# Proteins released by unstimulated mouse bone marrow neutrophils in a NET preparation (rows 1–145 of 4646)

Neutrophils were isolated from mouse bone marrow and kept for 3 hours without a stimulus. The material they released was prepared the same way as neutrophil extracellular traps (NETs): DNase I digestion, removal of intact cells and debris by centrifugation, and acetone precipitation. NETs are extruded chromatin webs decorated with granule and cytoplasmic proteins. This unstimulated sample is the baseline for comparison with stimulated neutrophils.

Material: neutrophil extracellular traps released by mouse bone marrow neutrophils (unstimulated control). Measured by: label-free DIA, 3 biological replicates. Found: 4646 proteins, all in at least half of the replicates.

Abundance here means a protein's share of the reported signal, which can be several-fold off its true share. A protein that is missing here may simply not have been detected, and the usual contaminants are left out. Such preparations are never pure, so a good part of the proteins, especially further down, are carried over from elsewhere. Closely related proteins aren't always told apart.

{"Rank": 1, "Gene name": "S100a9", "Protein": "Protein S100-A9", "Share (%)": 5.5, "Annotated in": "secreted and cytoplasm"}
{"Rank": 2, "Gene name": "H4c1", "Protein": "Histone H4", "Share (%)": 5, "Annotated in": "nucleus and chromosome"}
{"Rank": 3, "Gene name": "Pfn1", "Protein": "Profilin-1", "Share (%)": 2.3, "Annotated in": "cytoplasm and cytoskeleton"}
{"Rank": 4, "Gene name": "Ltf", "Protein": "Lactotransferrin", "Share (%)": 2.1, "Annotated in": "secreted and cytoplasmic granule"}
{"Rank": 5, "Gene name": "H3c1/H3c2", "Protein": "Histone H3.1", "Share (%)": 2, "Annotated in": "nucleus and chromosome"}
{"Rank": 6, "Gene name": "Ngp", "Protein": "Neutrophilic granule protein", "Share (%)": 2, "Annotated in": "secreted and cytoplasmic granule"}
{"Rank": 7, "Gene name": "Anxa1", "Protein": "Annexin A1", "Share (%)": 1.8, "Annotated in": "nucleus and cytoplasm"}
{"Rank": 8, "Gene name": "Chil3", "Protein": "Chitinase-like protein 3", "Share (%)": 1.7, "Annotated in": "secreted and rough endoplasmic reticulum lumen"}
{"Rank": 9, "Gene name": "Actb/Actg1", "Protein": "Actin, cytoplasmic 1", "Share (%)": 1.4, "Annotated in": "cytoplasm and cytoskeleton"}
{"Rank": 10, "Gene name": "Pkm", "Protein": "Pyruvate kinase PKM", "Share (%)": 1.2, "Annotated in": "cytoplasm and nucleus"}
{"Rank": 11, "Gene name": "Pgd", "Protein": "6-phosphogluconate dehydrogenase, decarboxylating", "Share (%)": 0.96, "Annotated in": "cytoplasm"}
{"Rank": 12, "Gene name": "Gapdh", "Protein": "Glyceraldehyde-3-phosphate dehydrogenase", "Share (%)": 0.94, "Annotated in": "cytoplasm and cytosol"}
{"Rank": 13, "Gene name": "H2ax/H2ac21", "Protein": "Histone H2AX", "Share (%)": 0.88, "Annotated in": "nucleus and chromosome"}
{"Rank": 14, "Gene name": "Cse1l", "Protein": "Exportin-2", "Share (%)": 0.86, "Annotated in": "cytoplasm and nucleus"}
{"Rank": 15, "Gene name": "Coro1a", "Protein": "Coronin-1A", "Share (%)": 0.86, "Annotated in": "cytoplasm and cytoskeleton"}
{"Rank": 16, "Gene name": "Lcp1", "Protein": "Plastin-2", "Share (%)": 0.84, "Annotated in": "cytoplasm and cytoskeleton"}
{"Rank": 17, "Gene name": "Prdx5", "Protein": "Peroxiredoxin-5, mitochondrial", "Share (%)": 0.84, "Annotated in": "mitochondrion and cytoplasm"}
{"Rank": 18, "Gene name": "Serpinb1a", "Protein": "Leukocyte elastase inhibitor A", "Share (%)": 0.78, "Annotated in": "secreted and cytoplasm"}
{"Rank": 19, "Gene name": "Ppia", "Protein": "Peptidyl-prolyl cis-trans isomerase A", "Share (%)": 0.75, "Annotated in": "cytoplasm and secreted"}
{"Rank": 20, "Gene name": "Actbl2", "Protein": "Beta-actin-like protein 2", "Share (%)": 0.7, "Annotated in": "cytoplasm and cytoskeleton"}
{"Rank": 21, "Gene name": "Arhgdib", "Protein": "Rho GDP-dissociation inhibitor 2", "Share (%)": 0.66, "Annotated in": "cytoplasm and cytosol"}
{"Rank": 22, "Gene name": "Tkt", "Protein": "Transketolase", "Share (%)": 0.59, "Annotated in": ""}
{"Rank": 23, "Gene name": "Cotl1", "Protein": "Coactosin-like protein", "Share (%)": 0.58, "Annotated in": "cytoplasm and cytoskeleton"}
{"Rank": 24, "Gene name": "S100a11", "Protein": "Protein S100-A11", "Share (%)": 0.57, "Annotated in": "cytoplasm and nucleus"}
{"Rank": 25, "Gene name": "Gpi", "Protein": "Glucose-6-phosphate isomerase", "Share (%)": 0.52, "Annotated in": "cytoplasm and secreted"}
{"Rank": 26, "Gene name": "Mpo", "Protein": "Myeloperoxidase", "Share (%)": 0.52, "Annotated in": "lysosome"}
{"Rank": 27, "Gene name": "Hnrnpa2b1", "Protein": "Heterogeneous nuclear ribonucleoproteins A2/B1", "Share (%)": 0.52, "Annotated in": "nucleus and nucleoplasm"}
{"Rank": 28, "Gene name": "S100a6", "Protein": "Protein S100-A6", "Share (%)": 0.48, "Annotated in": "nucleus and cytoplasm"}
{"Rank": 29, "Gene name": "Sfn/Ywhag/Ywhae/…", "Protein": "14-3-3 protein sigma", "Share (%)": 0.47, "Annotated in": "cytoplasm and nucleus"}
{"Rank": 30, "Gene name": "Lta4h", "Protein": "Leukotriene A-4 hydrolase", "Share (%)": 0.46, "Annotated in": "cytoplasm"}
{"Rank": 31, "Gene name": "Ywhaz", "Protein": "14-3-3 protein zeta/delta", "Share (%)": 0.46, "Annotated in": "cytoplasm and melanosome"}
{"Rank": 32, "Gene name": "H2bc14/H2bc3/H2bc18", "Protein": "Histone H2B type 1-M", "Share (%)": 0.45, "Annotated in": "nucleus and chromosome"}
{"Rank": 33, "Gene name": "Txn", "Protein": "Thioredoxin", "Share (%)": 0.45, "Annotated in": "nucleus and cytoplasm"}
{"Rank": 34, "Gene name": "Arpc4", "Protein": "Actin-related protein 2/3 complex subunit 4", "Share (%)": 0.44, "Annotated in": "cytoplasm and cytoskeleton"}
{"Rank": 35, "Gene name": "Gsr", "Protein": "Glutathione reductase, mitochondrial", "Share (%)": 0.43, "Annotated in": "mitochondrion and cytoplasm"}
{"Rank": 36, "Gene name": "Ftl1", "Protein": "Ferritin light chain 1", "Share (%)": 0.42, "Annotated in": "cytoplasm and cytoplasmic vesicle"}
{"Rank": 37, "Gene name": "Eno1", "Protein": "Alpha-enolase", "Share (%)": 0.41, "Annotated in": "cytoplasm and cell membrane"}
{"Rank": 38, "Gene name": "Hmgb2", "Protein": "High mobility group protein B2", "Share (%)": 0.41, "Annotated in": "nucleus and chromosome"}
{"Rank": 39, "Gene name": "Aldoa", "Protein": "Fructose-bisphosphate aldolase A", "Share (%)": 0.4, "Annotated in": "cytoplasm and myofibril"}
{"Rank": 40, "Gene name": "Rps27a", "Protein": "Ubiquitin-ribosomal protein eS31 fusion protein", "Share (%)": 0.4, "Annotated in": "cytoplasm and nucleus"}
{"Rank": 41, "Gene name": "Hspa8", "Protein": "Heat shock cognate 71 kDa protein", "Share (%)": 0.39, "Annotated in": "cytoplasm and melanosome"}
{"Rank": 42, "Gene name": "Gsn", "Protein": "Gelsolin", "Share (%)": 0.34, "Annotated in": "cytoplasm and cytoskeleton"}
{"Rank": 43, "Gene name": "Tmsb4x", "Protein": "Thymosin beta-4", "Share (%)": 0.33, "Annotated in": "cytoplasm and cytoskeleton"}
{"Rank": 44, "Gene name": "G6pdx", "Protein": "Glucose-6-phosphate 1-dehydrogenase X", "Share (%)": 0.33, "Annotated in": "cytoplasm and cytosol"}
{"Rank": 45, "Gene name": "Elane", "Protein": "Neutrophil elastase", "Share (%)": 0.32, "Annotated in": ""}
{"Rank": 46, "Gene name": "S100a8", "Protein": "Protein S100-A8", "Share (%)": 0.32, "Annotated in": "secreted and cytoplasm"}
{"Rank": 47, "Gene name": "Arpc3", "Protein": "Actin-related protein 2/3 complex subunit 3", "Share (%)": 0.3, "Annotated in": "cytoplasm and cytoskeleton"}
{"Rank": 48, "Gene name": "Ldha", "Protein": "L-lactate dehydrogenase A chain", "Share (%)": 0.3, "Annotated in": "cytoplasm"}
{"Rank": 49, "Gene name": "G6pd2/G6pdx", "Protein": "Glucose-6-phosphate 1-dehydrogenase 2", "Share (%)": 0.3, "Annotated in": "cytoplasm and cytosol"}
{"Rank": 50, "Gene name": "Pglyrp1", "Protein": "Peptidoglycan recognition protein 1", "Share (%)": 0.3, "Annotated in": "cytoplasm and secreted"}
{"Rank": 51, "Gene name": "Vim", "Protein": "Vimentin", "Share (%)": 0.3, "Annotated in": "cytoplasm and cytoskeleton"}
{"Rank": 52, "Gene name": "Flna", "Protein": "Filamin-A", "Share (%)": 0.29, "Annotated in": "cytoplasm and cell cortex"}
{"Rank": 53, "Gene name": "Arpc5", "Protein": "Actin-related protein 2/3 complex subunit 5", "Share (%)": 0.29, "Annotated in": "cytoplasm and cytoskeleton"}
{"Rank": 54, "Gene name": "Arpc1b", "Protein": "Actin-related protein 2/3 complex subunit 1B", "Share (%)": 0.28, "Annotated in": "cytoplasm and cytoskeleton"}
{"Rank": 55, "Gene name": "Mmp9", "Protein": "Matrix metalloproteinase-9", "Share (%)": 0.28, "Annotated in": "secreted and extracellular space"}
{"Rank": 56, "Gene name": "Lcn2", "Protein": "Neutrophil gelatinase-associated lipocalin", "Share (%)": 0.27, "Annotated in": "secreted and cytoplasmic granule lumen"}
{"Rank": 57, "Gene name": "Dstn", "Protein": "Destrin", "Share (%)": 0.25, "Annotated in": ""}
{"Rank": 58, "Gene name": "Retnlg", "Protein": "Resistin-like gamma", "Share (%)": 0.25, "Annotated in": "secreted"}
{"Rank": 59, "Gene name": "Myh9", "Protein": "Myosin-9", "Share (%)": 0.24, "Annotated in": "cytoplasm and cytoskeleton"}
{"Rank": 60, "Gene name": "Hsp90ab1", "Protein": "Heat shock protein HSP 90-beta", "Share (%)": 0.24, "Annotated in": "cytoplasm and melanosome"}
{"Rank": 61, "Gene name": "Anxa3", "Protein": "Annexin A3", "Share (%)": 0.23, "Annotated in": ""}
{"Rank": 62, "Gene name": "Hk3", "Protein": "Hexokinase-3", "Share (%)": 0.23, "Annotated in": ""}
{"Rank": 63, "Gene name": "Anxa2", "Protein": "Annexin A2", "Share (%)": 0.23, "Annotated in": "secreted and extracellular space"}
{"Rank": 64, "Gene name": "Myl12b", "Protein": "Myosin regulatory light chain 12B", "Share (%)": 0.22, "Annotated in": ""}
{"Rank": 65, "Gene name": "Gpx1", "Protein": "Glutathione peroxidase 1", "Share (%)": 0.22, "Annotated in": "cytoplasm and mitochondrion"}
{"Rank": 66, "Gene name": "Hp", "Protein": "Haptoglobin", "Share (%)": 0.21, "Annotated in": "secreted"}
{"Rank": 67, "Gene name": "Tagln2", "Protein": "Transgelin-2", "Share (%)": 0.21, "Annotated in": ""}
{"Rank": 68, "Gene name": "Myl6", "Protein": "Myosin light polypeptide 6", "Share (%)": 0.2, "Annotated in": ""}
{"Rank": 69, "Gene name": "Actr3", "Protein": "Actin-related protein 3", "Share (%)": 0.2, "Annotated in": "cytoplasm and cytoskeleton"}
{"Rank": 70, "Gene name": "Sh3bgrl3", "Protein": "SH3 domain-binding glutamic acid-rich-like protein 3", "Share (%)": 0.2, "Annotated in": "cytoplasm and cytosol"}
{"Rank": 71, "Gene name": "Pgam1", "Protein": "Phosphoglycerate mutase 1", "Share (%)": 0.2, "Annotated in": ""}
{"Rank": 72, "Gene name": "Lsp1", "Protein": "Lymphocyte-specific protein 1", "Share (%)": 0.19, "Annotated in": "cell membrane"}
{"Rank": 73, "Gene name": "Tpi1", "Protein": "Triosephosphate isomerase", "Share (%)": 0.19, "Annotated in": "cytoplasm"}
{"Rank": 74, "Gene name": "Arhgdia", "Protein": "Rho GDP-dissociation inhibitor 1", "Share (%)": 0.19, "Annotated in": "cytoplasm"}
{"Rank": 75, "Gene name": "Capg", "Protein": "Macrophage-capping protein", "Share (%)": 0.19, "Annotated in": "nucleus and cytoplasm"}
{"Rank": 76, "Gene name": "Gstm1", "Protein": "Glutathione S-transferase Mu 1", "Share (%)": 0.19, "Annotated in": "cytoplasm"}
{"Rank": 77, "Gene name": "Tln1", "Protein": "Talin-1", "Share (%)": 0.19, "Annotated in": "cell projection and ruffle membrane"}
{"Rank": 78, "Gene name": "H1-5", "Protein": "Histone H1.5", "Share (%)": 0.18, "Annotated in": "nucleus and chromosome"}
{"Rank": 79, "Gene name": "Prdx6", "Protein": "Peroxiredoxin-6", "Share (%)": 0.18, "Annotated in": "cytoplasm and lysosome"}
{"Rank": 80, "Gene name": "Nme1", "Protein": "Nucleoside diphosphate kinase A", "Share (%)": 0.18, "Annotated in": "cytoplasm and nucleus"}
{"Rank": 81, "Gene name": "Ncf1", "Protein": "Neutrophil cytosol factor 1", "Share (%)": 0.18, "Annotated in": "cytoplasm and cytosol"}
{"Rank": 82, "Gene name": "Cap1", "Protein": "Adenylyl cyclase-associated protein 1", "Share (%)": 0.18, "Annotated in": "cell membrane"}
{"Rank": 83, "Gene name": "Arpc2", "Protein": "Actin-related protein 2/3 complex subunit 2", "Share (%)": 0.18, "Annotated in": "cytoplasm and cytoskeleton"}
{"Rank": 84, "Gene name": "Myh10/Myh9", "Protein": "Myosin-10", "Share (%)": 0.18, "Annotated in": "cell projection and lamellipodium"}
{"Rank": 85, "Gene name": "Clic1", "Protein": "Chloride intracellular channel protein 1", "Share (%)": 0.18, "Annotated in": "nucleus and cytoplasm"}
{"Rank": 86, "Gene name": "Taldo1", "Protein": "Transaldolase", "Share (%)": 0.17, "Annotated in": "nucleus and cytoplasm"}
{"Rank": 87, "Gene name": "Cyrib", "Protein": "CYFIP-related Rac1 interactor B", "Share (%)": 0.17, "Annotated in": "membrane and mitochondrion"}
{"Rank": 88, "Gene name": "Pgk2/Pgk1", "Protein": "Phosphoglycerate kinase 2", "Share (%)": 0.17, "Annotated in": "cytoplasm"}
{"Rank": 89, "Gene name": "Pygl", "Protein": "Glycogen phosphorylase, liver form", "Share (%)": 0.17, "Annotated in": "cytoplasm and cytosol"}
{"Rank": 90, "Gene name": "Ostf1", "Protein": "Osteoclast-stimulating factor 1", "Share (%)": 0.16, "Annotated in": "cytoplasm"}
{"Rank": 91, "Gene name": "Msn", "Protein": "Moesin", "Share (%)": 0.16, "Annotated in": "cell membrane and cytoplasm"}
{"Rank": 92, "Gene name": "Wdr1", "Protein": "WD repeat-containing protein 1", "Share (%)": 0.16, "Annotated in": "cytoplasm and cytoskeleton"}
{"Rank": 93, "Gene name": "Actn1", "Protein": "Alpha-actinin-1", "Share (%)": 0.16, "Annotated in": "cytoplasm and cytoskeleton"}
{"Rank": 94, "Gene name": "Eif5a", "Protein": "Eukaryotic translation initiation factor 5A-1", "Share (%)": 0.16, "Annotated in": "cytoplasm and nucleus"}
{"Rank": 95, "Gene name": "Rack1", "Protein": "Small ribosomal subunit protein RACK1", "Share (%)": 0.15, "Annotated in": "cell membrane and cytoplasm"}
{"Rank": 96, "Gene name": "Gda", "Protein": "Guanine deaminase", "Share (%)": 0.15, "Annotated in": ""}
{"Rank": 97, "Gene name": "Prtn3", "Protein": "Myeloblastin", "Share (%)": 0.15, "Annotated in": "lysosome and secreted"}
{"Rank": 98, "Gene name": "Tagln3/Tagln2", "Protein": "Transgelin-3", "Share (%)": 0.15, "Annotated in": ""}
{"Rank": 99, "Gene name": "Cfl1", "Protein": "Cofilin-1", "Share (%)": 0.15, "Annotated in": "nucleus and cytoplasm"}
{"Rank": 100, "Gene name": "Tuba4a", "Protein": "Tubulin alpha-4A chain", "Share (%)": 0.15, "Annotated in": "cytoplasm and cytoskeleton"}
{"Rank": 101, "Gene name": "Eef2", "Protein": "Elongation factor 2", "Share (%)": 0.14, "Annotated in": "cytoplasm and nucleus"}
{"Rank": 102, "Gene name": "Mdh1", "Protein": "Malate dehydrogenase, cytoplasmic", "Share (%)": 0.14, "Annotated in": "cytoplasm and cytosol"}
{"Rank": 103, "Gene name": "Eef1a1", "Protein": "Elongation factor 1-alpha 1", "Share (%)": 0.14, "Annotated in": "cytoplasm and nucleus"}
{"Rank": 104, "Gene name": "Cpne3", "Protein": "Copine-3", "Share (%)": 0.14, "Annotated in": "nucleus and cytoplasm"}
{"Rank": 105, "Gene name": "Rac2", "Protein": "Ras-related C3 botulinum toxin substrate 2", "Share (%)": 0.14, "Annotated in": "cytoplasm and membrane"}
{"Rank": 106, "Gene name": "Anxa5", "Protein": "Annexin A5", "Share (%)": 0.14, "Annotated in": ""}
{"Rank": 107, "Gene name": "Pgk1", "Protein": "Phosphoglycerate kinase 1", "Share (%)": 0.14, "Annotated in": "cytoplasm and cytosol"}
{"Rank": 108, "Gene name": "Ddx39a/Ddx39b", "Protein": "ATP-dependent RNA helicase DDX39A", "Share (%)": 0.14, "Annotated in": "nucleus and cytoplasm"}
{"Rank": 109, "Gene name": "H1-4", "Protein": "Histone H1.4", "Share (%)": 0.13, "Annotated in": "nucleus and chromosome"}
{"Rank": 110, "Gene name": "C3", "Protein": "Complement C3", "Share (%)": 0.13, "Annotated in": "secreted and cell surface"}
{"Rank": 111, "Gene name": "Srsf3", "Protein": "Serine/arginine-rich splicing factor 3", "Share (%)": 0.13, "Annotated in": "nucleus and cytoplasm"}
{"Rank": 112, "Gene name": "Ctsg", "Protein": "Cathepsin G", "Share (%)": 0.13, "Annotated in": "cell membrane and cytoplasmic granule"}
{"Rank": 113, "Gene name": "Actr2", "Protein": "Actin-related protein 2", "Share (%)": 0.13, "Annotated in": "cytoplasm and cytoskeleton"}
{"Rank": 114, "Gene name": "Cltc", "Protein": "Clathrin heavy chain 1", "Share (%)": 0.13, "Annotated in": "cytoplasmic vesicle membrane and membrane"}
{"Rank": 115, "Gene name": "Ywhae", "Protein": "14-3-3 protein epsilon", "Share (%)": 0.13, "Annotated in": "nucleus and cytoplasm"}
{"Rank": 116, "Gene name": "Fth1", "Protein": "Ferritin heavy chain", "Share (%)": 0.13, "Annotated in": "cytoplasm and cytoplasmic vesicle"}
{"Rank": 117, "Gene name": "Lgals3", "Protein": "Galectin-3", "Share (%)": 0.12, "Annotated in": "cytoplasm and nucleus"}
{"Rank": 118, "Gene name": "Rac1/Rac2", "Protein": "Ras-related C3 botulinum toxin substrate 1", "Share (%)": 0.12, "Annotated in": "cell membrane and melanosome"}
{"Rank": 119, "Gene name": "Hnrnpa3", "Protein": "Heterogeneous nuclear ribonucleoprotein A3", "Share (%)": 0.12, "Annotated in": "nucleus"}
{"Rank": 120, "Gene name": "Tubb5", "Protein": "Tubulin beta-5 chain", "Share (%)": 0.12, "Annotated in": "cytoplasm and cytoskeleton"}
{"Rank": 121, "Gene name": "Vcp", "Protein": "Transitional endoplasmic reticulum ATPase", "Share (%)": 0.12, "Annotated in": "cytoplasm and cytosol"}
{"Rank": 122, "Gene name": "Abracl", "Protein": "Costars family protein ABRACL", "Share (%)": 0.12, "Annotated in": ""}
{"Rank": 123, "Gene name": "Serpinb1b/Serpinb1a", "Protein": "Leukocyte elastase inhibitor B", "Share (%)": 0.12, "Annotated in": "cytoplasm"}
{"Rank": 124, "Gene name": "Pnp", "Protein": "Purine nucleoside phosphorylase", "Share (%)": 0.12, "Annotated in": "cytoplasm"}
{"Rank": 125, "Gene name": "Psap", "Protein": "Prosaposin", "Share (%)": 0.11, "Annotated in": "secreted and lysosome"}
{"Rank": 126, "Gene name": "Hcls1", "Protein": "Hematopoietic lineage cell-specific protein", "Share (%)": 0.11, "Annotated in": "mitochondrion"}
{"Rank": 127, "Gene name": "Anxa11", "Protein": "Annexin A11", "Share (%)": 0.11, "Annotated in": "cytoplasm and melanosome"}
{"Rank": 128, "Gene name": "Tpm3", "Protein": "Tropomyosin 3, gamma", "Share (%)": 0.11, "Annotated in": ""}
{"Rank": 129, "Gene name": "Lyz2/Lyz1", "Protein": "Lysozyme C-2", "Share (%)": 0.11, "Annotated in": "secreted"}
{"Rank": 130, "Gene name": "Lasp1", "Protein": "LIM and SH3 domain protein 1", "Share (%)": 0.11, "Annotated in": "cytoplasm and cell cortex"}
{"Rank": 131, "Gene name": "Hnrnpk", "Protein": "Heterogeneous nuclear ribonucleoprotein K", "Share (%)": 0.1, "Annotated in": "cytoplasm and nucleus"}
{"Rank": 132, "Gene name": "Vcl", "Protein": "Vinculin", "Share (%)": 0.1, "Annotated in": "cell membrane and cell junction"}
{"Rank": 133, "Gene name": "Ptpn6", "Protein": "Tyrosine-protein phosphatase non-receptor type 6", "Share (%)": 0.1, "Annotated in": "cytoplasm and nucleus"}
{"Rank": 134, "Gene name": "Fermt3", "Protein": "Fermitin family homolog 3", "Share (%)": 0.1, "Annotated in": "cell projection and podosome"}
{"Rank": 135, "Gene name": "Aldh2", "Protein": "Aldehyde dehydrogenase, mitochondrial", "Share (%)": 0.1, "Annotated in": "mitochondrion"}
{"Rank": 136, "Gene name": "Ywhag", "Protein": "14-3-3 protein gamma", "Share (%)": 0.098, "Annotated in": "cytoplasm and cytosol"}
{"Rank": 137, "Gene name": "Sfpq", "Protein": "Splicing factor, proline- and glutamine-rich", "Share (%)": 0.098, "Annotated in": "nucleus and cytoplasm"}
{"Rank": 138, "Gene name": "Pgls", "Protein": "6-phosphogluconolactonase", "Share (%)": 0.096, "Annotated in": "cytoplasm"}
{"Rank": 139, "Gene name": "Psma4", "Protein": "Proteasome subunit alpha type-4", "Share (%)": 0.096, "Annotated in": "cytoplasm and nucleus"}
{"Rank": 140, "Gene name": "Iqgap1", "Protein": "Ras GTPase-activating-like protein IQGAP1", "Share (%)": 0.095, "Annotated in": "cell membrane and nucleus"}
{"Rank": 141, "Gene name": "Sri", "Protein": "Sorcin", "Share (%)": 0.095, "Annotated in": "cytoplasm and sarcoplasmic reticulum membrane"}
{"Rank": 142, "Gene name": "Ncf2", "Protein": "Neutrophil cytosol factor 2", "Share (%)": 0.095, "Annotated in": "cytoplasm"}
{"Rank": 143, "Gene name": "Banf1", "Protein": "Barrier-to-autointegration factor", "Share (%)": 0.092, "Annotated in": "nucleus and chromosome"}
{"Rank": 144, "Gene name": "Psma6", "Protein": "Proteasome subunit alpha type-6", "Share (%)": 0.092, "Annotated in": "cytoplasm and nucleus"}
{"Rank": 145, "Gene name": "Itgam", "Protein": "Integrin alpha-M", "Share (%)": 0.091, "Annotated in": "cell membrane and membrane raft"}

The most abundant proteins combine core histones (H4, H3.1, H2AX, H2B) with neutrophil granule and cytosolic proteins such as S100-A9, lactotransferrin, neutrophilic granule protein, myeloperoxidase and neutrophil elastase, the mix expected for NET-associated material. Many glycolytic and cytoskeletal proteins are also present, so the preparation carries general cell contents as well as chromatin-bound proteins.